**Equus caballus TBC1D13 (TBC1 domain family member 13)**

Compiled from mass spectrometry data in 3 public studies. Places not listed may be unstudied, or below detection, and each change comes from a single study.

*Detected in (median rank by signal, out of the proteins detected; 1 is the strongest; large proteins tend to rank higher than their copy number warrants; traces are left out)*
• myofibroblasts  #880 of 3200 (1 study)
• superficial digital flexor tendon  #3100 of 4600 (1 study)
• right atrium  #3300 of 4800 (1 study)